Title: Os09g0441400 protein (Os09g0441400) in Oryza sativa

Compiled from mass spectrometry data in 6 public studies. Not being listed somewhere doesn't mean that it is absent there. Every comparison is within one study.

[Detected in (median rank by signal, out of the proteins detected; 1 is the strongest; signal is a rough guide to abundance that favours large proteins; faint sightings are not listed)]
- seedling — no. 2000 of 4200 (1 study)
- leaf — no. 2700 of 7700 (4 studies, 1700 to 6800)
- shoot — no. 2100 of 4300 (1 study)
- shoot (Oryza sativa with Rhizoctonia solani) — no. 2400 of 4300 (1 study)